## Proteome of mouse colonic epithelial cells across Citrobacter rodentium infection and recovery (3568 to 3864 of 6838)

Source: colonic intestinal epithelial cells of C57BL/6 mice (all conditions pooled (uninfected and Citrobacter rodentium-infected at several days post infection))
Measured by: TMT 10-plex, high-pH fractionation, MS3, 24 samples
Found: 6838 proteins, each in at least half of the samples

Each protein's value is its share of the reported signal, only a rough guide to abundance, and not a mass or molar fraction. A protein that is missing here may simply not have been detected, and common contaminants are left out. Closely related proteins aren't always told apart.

gene	protein	share (ppm)
H2-T3	H-2 class I histocompatibility antigen, TLA(B) alpha chain	44
Marcksl1	MARCKS-related protein	44
Tmem70	Transmembrane protein 70, mitochondrial	44
Reep5	Receptor expression-enhancing protein 5	44
Prxl2a	Peroxiredoxin-like 2A	44
Ube3c	Ubiquitin-protein ligase E3C	44
Kiaa2013	Uncharacterized protein KIAA2013	44
Fam241a	Uncharacterized protein FAM241A	44
Rchy1	RING finger and CHY zinc finger domain-containing protein 1	44
Rps6ka4	Ribosomal protein S6 kinase alpha-4	44
Rflnb	Refilin-B	44
Dhrs13	Dehydrogenase/reductase SDR family member 13	44
H2-DMb1	Class II histocompatibility antigen, M beta 1 chain	44
Srsf9	Serine/arginine-rich splicing factor 9	44
Rtf2	Replication termination factor 2	44
Ostc	Oligosaccharyltransferase complex subunit OSTC	44
Kpna4	Importin subunit alpha-3	44
Ccnt1	Cyclin-T1	44
Btnl1	Butyrophilin-like protein 1	44
Icam1	Intercellular adhesion molecule 1	44
Eif2b1	Translation initiation factor eIF2B subunit alpha	44
Acy3	N-acyl-aromatic-L-amino acid amidohydrolase (carboxylate-forming)	44
Tnfaip8	Tumor necrosis factor alpha-induced protein 8	43
Xrcc1	DNA repair protein XRCC1	43
Yes1	Tyrosine-protein kinase Yes	43
Cers2	Ceramide synthase 2	43
Ehmt2	Histone-lysine N-methyltransferase EHMT2	43
Slc3a1	Amino acid transporter heavy chain SLC3A1	43
Nat2	Arylamine N-acetyltransferase 2	43
Ppm1h	Protein phosphatase 1H	43
Plpp2	Phospholipid phosphatase 2	43
Rab33b	Ras-related protein Rab-33B	43
Cbr4	3-oxoacyl-[acyl-carrier-protein] reductase	43
Ppp1cb	Serine/threonine-protein phosphatase PP1-beta catalytic subunit	43
Ftsj3	pre-rRNA 2'-O-ribose RNA methyltransferase FTSJ3	43
Engase	Cytosolic endo-beta-N-acetylglucosaminidase	43
Mcl1	Induced myeloid leukemia cell differentiation protein Mcl-1 homolog	43
Arpc1a	Actin-related protein 2/3 complex subunit 1A	43
Mkrn1	E3 ubiquitin-protein ligase makorin-1	43
Golm2	Protein GOLM2	43
Pef1	Peflin	43
Atxn10	Ataxin-10	43
Mrps10	Small ribosomal subunit protein uS10m	43
Pdk1	[Pyruvate dehydrogenase (acetyl-transferring)] kinase isozyme 1, mitochondrial	43
Ahcyl1	S-adenosylhomocysteine hydrolase-like protein 1	43
Stard5	StAR-related lipid transfer protein 5	43
Erg28	Ergosterol biosynthetic protein 28 homolog	43
Traf4	TNF receptor-associated factor 4	43
Rnps1	RNA-binding protein with serine-rich domain 1	43
B4galt4	Beta-1,4-galactosyltransferase 4	43
Clcn3	H(+)/Cl(-) exchange transporter 3	43
Mrpl18	Large ribosomal subunit protein uL18m	43
Gsk3a	Glycogen synthase kinase-3 alpha	43
B3galt6	Beta-1,3-galactosyltransferase 6	43
Med8	Mediator of RNA polymerase II transcription subunit 8	43
Slc35a2	UDP-galactose translocator	43
Coa6	Cytochrome c oxidase assembly factor 6 homolog	43
Pard6b	Partitioning defective 6 homolog beta	42
Xpo5	Exportin-5	42
Slc44a2	Choline transporter-like protein 2	42
Mrto4	mRNA turnover protein 4 homolog	42
Cdkn1b	Cyclin-dependent kinase inhibitor 1B	42
Slu7	Pre-mRNA-splicing factor SLU7	42
Atp9a	Probable phospholipid-transporting ATPase IIA	42
Lxn	Latexin	42
Gpr108	Protein GPR108	42
Sar1a	Small COPII coat GTPase SAR1A	42
Ankrd13a	Ankyrin repeat domain-containing protein 13A	42
Dpyd	Dihydropyrimidine dehydrogenase [NADP(+)]	42
Csad	Cysteine sulfinic acid decarboxylase	42
Gemin5	Gem-associated protein 5	42
Trmt6	tRNA (adenine(58)-N(1))-methyltransferase non-catalytic subunit TRM6	42
Pik3r1	Phosphatidylinositol 3-kinase regulatory subunit alpha	42
Exoc6b	Exocyst complex component 6B	42
Tubb6	Tubulin beta-6 chain	42
Ssh3	Protein phosphatase Slingshot homolog 3	42
Blnk	B-cell linker protein	42
Armc1	Armadillo repeat-containing protein 1	42
Slc16a3	Monocarboxylate transporter 4	42
Nudt4	Diphosphoinositol polyphosphate phosphohydrolase 2	42
Naa10	N-alpha-acetyltransferase 10	42
Pisd	Phosphatidylserine decarboxylase proenzyme, mitochondrial	42
Rpl35	Large ribosomal subunit protein uL29	42
Tcaf2	TRPM8 channel-associated factor 2	42
Adprs	ADP-ribosylhydrolase ARH3	42
Guf1	Translation factor Guf1, mitochondrial	42
Pnpla8	Calcium-independent phospholipase A2-gamma	42
Arl6ip5	PRA1 family protein 3	42
Aamdc	Mth938 domain-containing protein	42
Tcf20	Transcription factor 20	42
Denr	Density-regulated protein	42
Diaph2	Protein diaphanous homolog 2	42
Dlg3	Disks large homolog 3	42
Chil3	Chitinase-like protein 3	42
Arpp19	cAMP-regulated phosphoprotein 19	42
Dmap1	DNA methyltransferase 1-associated protein 1	42
Dcakd	Dephospho-CoA kinase domain-containing protein	42
Foxred1	FAD-dependent oxidoreductase domain-containing protein 1	42
Clu	Clusterin	42
Smap	Small acidic protein	42
Mrrf	Ribosome-recycling factor, mitochondrial	42
Auh	Methylglutaconyl-CoA hydratase, mitochondrial	42
Tyk2	Non-receptor tyrosine-protein kinase TYK2	41
Ccdc25	Coiled-coil domain-containing protein 25	41
Krtcap3	Keratinocyte-associated protein 3	41
Ubqln4	Ubiquilin-4	41
Ppp1ca	Serine/threonine-protein phosphatase PP1-alpha catalytic subunit	41
Hexim1	Protein HEXIM1	41
Cox7a2l	Cytochrome c oxidase subunit 7A2-like, mitochondrial	41
Pyy	Peptide YY	41
Galk1	Galactokinase	41
Slc51b	Organic solute transporter subunit beta	41
Hbs1l	HBS1-like protein	41
Mycbp2	E3 ubiquitin-protein ligase MYCBP2	41
Eif4e	Eukaryotic translation initiation factor 4E	41
P06330	Ig heavy chain V region AC38 205.12	41
Ldb3	LIM domain-binding protein 3	41
Mepce	7SK snRNA methylphosphate capping enzyme	41
Epn3	Epsin-3	41
Pex26	Peroxisome assembly protein 26	41
Lman2l	VIP36-like protein	41
Tor1a	Torsin-1A	41
Pecr	Peroxisomal trans-2-enoyl-CoA reductase	41
Hgfac	Hepatocyte growth factor activator serine protease	41
Slc5a8	Sodium-coupled monocarboxylate transporter 1	41
Keap1	Kelch-like ECH-associated protein 1	41
Ltn1	E3 ubiquitin-protein ligase listerin	41
Vti1a	Vesicle transport through interaction with t-SNAREs homolog 1A	41
Babam2	BRISC and BRCA1-A complex member 2	41
Jchain	Immunoglobulin J chain	41
Med14	Mediator of RNA polymerase II transcription subunit 14	41
Prkrip1	PRKR-interacting protein 1	41
Chmp5	Charged multivesicular body protein 5	41
Atf7ip	Activating transcription factor 7-interacting protein 1	41
Ubn2	Ubinuclein-2	41
Epn1	Epsin-1	41
Plekhf2	Pleckstrin homology domain-containing family F member 2	41
Dpp4	Dipeptidyl peptidase 4	40
Cdk9	Cyclin-dependent kinase 9	40
Eed	Polycomb protein EED	40
Cds2	Phosphatidate cytidylyltransferase 2	40
Prkdc	DNA-dependent protein kinase catalytic subunit	40
Opa3	Optic atrophy 3 protein homolog	40
Nsmce3	Non-structural maintenance of chromosomes element 3 homolog	40
Rragc	Ras-related GTP-binding protein C	40
Mical1	[F-actin]-monooxygenase MICAL1	40
Ate1	Arginyl-tRNA--protein transferase 1	40
Tbc1d1	TBC1 domain family member 1	40
Phpt1	14 kDa phosphohistidine phosphatase	40
Nudt5	ADP-sugar pyrophosphatase	40
Hddc2	5'-deoxynucleotidase HDDC2	40
Prpf38a	Pre-mRNA-splicing factor 38A	40
Dffa	DNA fragmentation factor subunit alpha	40
Gid8	Glucose-induced degradation protein 8 homolog	40
Atp5f1e	ATP synthase F(1) complex subunit epsilon, mitochondrial	40
H2ac25	Histone H2A type 3	40
Rpa3	Replication protein A 14 kDa subunit	40
Phf14	PHD finger protein 14	40
Arg2	Arginase-2, mitochondrial	40
Pex13	Peroxisomal membrane protein PEX13	40
Pnpla2	Patatin-like phospholipase domain-containing protein 2	40
Rb1	Retinoblastoma-associated protein	40
Tubb2a	Tubulin beta-2A chain	40
Slain2	SLAIN motif-containing protein 2	40
Cog6	Conserved oligomeric Golgi complex subunit 6	40
Cdc16	Cell division cycle protein 16 homolog	40
Tbk1	Serine/threonine-protein kinase TBK1	40
Gorab	RAB6-interacting golgin	40
Fibp	Acidic fibroblast growth factor intracellular-binding protein	40
Lpin3	Phosphatidate phosphatase LPIN3	40
Rpia	Ribose-5-phosphate isomerase	40
Cers5	Ceramide synthase 5	40
Tmx4	Thioredoxin-related transmembrane protein 4	40
Polr2d	DNA-directed RNA polymerase II subunit RPB4	40
Mtnd5	NADH-ubiquinone oxidoreductase chain 5	40
Cd47	Leukocyte surface antigen CD47	40
Skic8	Superkiller complex protein 8	40
Zbtb8os	Protein archease	40
Sbno1	Protein strawberry notch homolog 1	40
Ndc1	Nucleoporin NDC1	40
Acyp1	Acylphosphatase-1	40
Txnl4a	Thioredoxin-like protein 4A	40
Kdf1	Keratinocyte differentiation factor 1	40
Surf4	Surfeit locus protein 4	39
Znf22	Zinc finger protein 22	39
Morc3	MORC family CW-type zinc finger protein 3	39
Exosc3	Exosome complex component RRP40	39
Smpd4	Sphingomyelin phosphodiesterase 4	39
Mpc1	Mitochondrial pyruvate carrier 1	39
Mtmr3	Phosphatidylinositol-3,5-bisphosphate 3-phosphatase MTMR3	39
Cpne1	Copine-1	39
Pstpip2	Proline-serine-threonine phosphatase-interacting protein 2	39
Nt5dc1	5'-nucleotidase domain-containing protein 1	39
Bysl	Bystin	39
Atp6ap2	Renin receptor	39
Pars2	Probable proline--tRNA ligase, mitochondrial	39
Kct2	Keratinocyte-associated transmembrane protein 2	39
Dctn6	Dynactin subunit 6	39
Jmjd1c	Probable JmjC domain-containing histone demethylation protein 2C	39
Paip1	Polyadenylate-binding protein-interacting protein 1	39
Gmfb	Glia maturation factor beta	39
Gbe1	1,4-alpha-glucan-branching enzyme	39
Unc13d	Protein unc-13 homolog D	39
Paxip1	PAX-interacting protein 1	39
Hnrnph2	Heterogeneous nuclear ribonucleoprotein H2	39
Secisbp2l	Selenocysteine insertion sequence-binding protein 2-like	39
Nagk	N-acetyl-D-glucosamine kinase	39
Tamm41	Phosphatidate cytidylyltransferase, mitochondrial	39
Dhx8	ATP-dependent RNA helicase DHX8	39
Trappc13	Trafficking protein particle complex subunit 13	39
Ly6a	Lymphocyte antigen 6A-2/6E-1	39
Esf1	ESF1 homolog	39
Vps33a	Vacuolar protein sorting-associated protein 33A	39
Marchf5	E3 ubiquitin-protein ligase MARCHF5	39
Pck1	Phosphoenolpyruvate carboxykinase, cytosolic [GTP]	39
Tax1bp3	Tax1-binding protein 3	39
Rps21	Small ribosomal subunit protein eS21	39
Necap1	Adaptin ear-binding coat-associated protein 1	39
Lrrc19	Leucine-rich repeat-containing protein 19	39
Mrps25	Small ribosomal subunit protein mS25	39
Tns4	Tensin-4	39
Pik3c3	Phosphatidylinositol 3-kinase catalytic subunit type 3	39
Ncoa3	Nuclear receptor coactivator 3	39
Mrps18b	Small ribosomal subunit protein mS40	39
Fgg	Fibrinogen gamma chain	39
Ppil4	Peptidyl-prolyl cis-trans isomerase-like 4	39
Dctn5	Dynactin subunit 5	38
Fam83g	Protein FAM83G	38
Lrrc66	Leucine-rich repeat-containing protein 66	38
Commd8	COMM domain-containing protein 8	38
C2cd5	C2 domain-containing protein 5	38
Comtd1	Catechol O-methyltransferase domain-containing protein 1	38
Ssu72	RNA polymerase II subunit A C-terminal domain phosphatase SSU72	38
Cavin2	Caveolae-associated protein 2	38
Mrps33	Small ribosomal subunit protein mS33	38
Bri3bp	BRI3-binding protein	38
Map3k4	Mitogen-activated protein kinase kinase kinase 4	38
Fut4	Alpha-(1,3)-fucosyltransferase 4	38
Mrpl23	Large ribosomal subunit protein uL23m	38
Prkaca	cAMP-dependent protein kinase catalytic subunit alpha	38
Slc31a1	High affinity copper uptake protein 1	38
Vps52	Vacuolar protein sorting-associated protein 52 homolog	38
Pofut2	GDP-fucose protein O-fucosyltransferase 2	38
Usp33	Ubiquitin carboxyl-terminal hydrolase 33	38
Urod	Uroporphyrinogen decarboxylase	38
Cmpk2	UMP-CMP kinase 2, mitochondrial	38
Mrps24	Small ribosomal subunit protein uS3m	38
Gcnt1	Beta-1,3-galactosyl-O-glycosyl-glycoprotein beta-1,6-N-acetylglucosaminyltransferase	38
Stx17	Syntaxin-17	38
Poglut1	Protein O-glucosyltransferase 1	38
Yap1	Transcriptional coactivator YAP1	38
Prune1	Exopolyphosphatase PRUNE1	38
Mcfd2	Multiple coagulation factor deficiency protein 2 homolog	38
Pes1	Pescadillo homolog	38
Cops8	COP9 signalosome complex subunit 8	38
Twf2	Twinfilin-2	38
Cx3cl1	Fractalkine	38
Mmab	Corrinoid adenosyltransferase MMAB	38
Uck1	Uridine-cytidine kinase 1	38
Klhdc4	Kelch domain-containing protein 4	38
Lsm8	U6 snRNA-associated Sm-like protein LSm8	38
Mthfd2	Bifunctional methylenetetrahydrofolate dehydrogenase/cyclohydrolase, mitochondrial	38
Maco1	Macoilin	38
Filip1l	Filamin A-interacting protein 1-like	38
Mrpl14	Large ribosomal subunit protein uL14m	38
Kri1	Protein KRI1 homolog	38
Arl8b	ADP-ribosylation factor-like protein 8B	38
Pip4p1	Type 1 phosphatidylinositol 4,5-bisphosphate 4-phosphatase	38
Stk38	Serine/threonine-protein kinase 38	38
Atg5	Autophagy protein 5	38
Wdr48	WD repeat-containing protein 48	38
Ccdc85c	Coiled-coil domain-containing protein 85C	38
Dnttip1	Deoxynucleotidyltransferase terminal-interacting protein 1	38
Pdlim7	PDZ and LIM domain protein 7	38
Spty2d1	Protein SPT2 homolog	38
Dop1a	Protein DOP1A	38
Gtf2e1	General transcription factor IIE subunit 1	38
Tomm20	Mitochondrial import receptor subunit TOM20 homolog	38
Gimap4	GTPase IMAP family member 4	38
Lipa	Lysosomal acid lipase/cholesteryl ester hydrolase	38
Mbd1	Methyl-CpG-binding domain protein 1	38
Eipr1	EARP and GARP complex-interacting protein 1	38
Pex3	Peroxisomal biogenesis factor 3	38
Pzp	Pregnancy zone protein	38
Smim12	Small integral membrane protein 12	38
Med15	Mediator of RNA polymerase II transcription subunit 15	37
Cep55	Centrosomal protein of 55 kDa	37
Ep400	E1A-binding protein p400	37
Rabggta	Geranylgeranyl transferase type-2 subunit alpha	37
Tstd3	Thiosulfate sulfurtransferase/rhodanese-like domain-containing protein 3	37
Ube4a	Ubiquitin conjugation factor E4 A	37
Nlrc4	NLR family CARD domain-containing protein 4	37
Qsox2	Sulfhydryl oxidase 2	37
Dnajb14	DnaJ homolog subfamily B member 14	37
Msmo1	Methylsterol monooxygenase 1	37
Mink1	Misshapen-like kinase 1	37
Lrch4	Leucine-rich repeat and calponin homology domain-containing protein 4	37